Fem1aa – Protein fem-1 homolog A-A in Mus musculus [Q9Z2G1]

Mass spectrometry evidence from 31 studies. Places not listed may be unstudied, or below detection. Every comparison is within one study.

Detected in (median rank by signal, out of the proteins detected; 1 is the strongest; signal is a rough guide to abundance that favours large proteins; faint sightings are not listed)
• gastrocnemius muscle  #2000 of 3800 (4 studies, 1500 to 2600)
• heart left ventricle  #2500 of 5100 (1 study)
• skeletal muscle  #2700 of 5600 (4 studies, 1900 to 4300)
• soleus muscle  #2600 of 5000 (3 studies, 1700 to 3000)
• muscle  #2300 of 3500 (1 study)
• heart  #3000 of 6000 (1 study)
• left ventricle  #2900 of 5000 (2 studies)
• brown adipose tissue  #3300 of 5300 (1 study)
• cardiomyocytes  #3600 of 5800 (2 studies, 3500 to 3600)
• hippocampal neurons  #4400 of 8000 (1 study)
• cortical neurons  #4400 of 6900 (1 study)
• hippocampus  #5000 of 8000 (2 studies, 4900 to 5000)
• embryonic fibroblasts  #5900 of 9000 (1 study)
• primary neurons  #6100 of 9200 (1 study)
• kidney glomerulus  #6000 of 8800 (1 study)

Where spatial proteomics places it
• cytoplasm  liver

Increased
• activated vs naive — primary B cells from mouse lymph nodes — 5.3-fold (n=3)
• LPS and IL-4 (24 h) vs naive — CD19+ B cells sorted from lymph nodes of adult C57BL/6 mice — 4.9-fold (n=3)
• Compound 27 Elovl1 inhibitor (5 days) vs vehicle — cytoplasmic fraction of bone marrow cells from INR leukemic mice co-cultured with bone marrow endothelial cells — 1.6-fold (n=3)
• Elp3 knockout vs control, both DMSO — mouse EPP2 pancreatic cancer cells with doxycycline-induced Cas9 — 1.8-fold (n=5)
• Elp3 knockout vs control, both with 50 nM rapamycin — mouse EPP2 pancreatic cancer cells with doxycycline-induced Cas9 — 1.5-fold (n=5)
• Rbm20 R636Q knock-in vs wild type — NP-40 soluble fraction of left ventricles of 14-17 week old mice — 1.4-fold (n=6)

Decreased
• anti-IgM + IL-4 (40 h) vs naive — B cells purified from lymph nodes of adult C57BL/6 mice — 1.8-fold (n=3)
• 4F mini-oocytes (day 21) vs in vivo fully grown oocytes — oocyte-like cells (mini-oocytes) induced in culture from mouse embryonic stem cells vs fully grown oocytes collected from ovaries of mice — 2-fold (n=3)
• Pkp2 conditional knockout vs control — right ventricle of mice — 1.3-fold (n=5)